DNAAF10 Dynein axonemal assembly factor 10, Bos taurus [Q29RZ9]

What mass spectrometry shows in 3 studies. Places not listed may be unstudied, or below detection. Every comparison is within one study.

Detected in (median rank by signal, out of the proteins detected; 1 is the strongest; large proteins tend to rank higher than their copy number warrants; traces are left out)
myoblasts [#3000 of 4800 (1 study)]

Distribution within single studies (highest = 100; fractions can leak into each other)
endometrium decellularized extracellular matrix 100, oviduct decellularized extracellular matrix 56, ovarian medulla decellularized extracellular matrix 44, ovarian cortex decellularized extracellular matrix 39

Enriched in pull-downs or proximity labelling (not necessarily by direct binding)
anti-alpha4s pull-down vs OX8 control antibody pull-down, in immunoprecipitates from bovine testis: 6.1x (n=4)